Title: mus-101 (BRCT domain-containing protein) in Caenorhabditis elegans

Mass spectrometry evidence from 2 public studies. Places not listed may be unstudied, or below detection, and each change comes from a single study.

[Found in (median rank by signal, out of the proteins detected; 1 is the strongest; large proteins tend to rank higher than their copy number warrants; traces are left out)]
- young adult — rank 2800 of 5400 (1 study)

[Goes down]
- UV-B (60 mJ/cm2, 6 h) vs mock treatment, in whole L1 larvae of Caenorhabditis elegans (wild type N2): 3.6-fold (n=5)
- UV-B (60 mJ/cm2, 6 h) vs mock treatment, in whole L1 larvae of Caenorhabditis elegans lin-52(n771) mutants: 8.3-fold (n=5)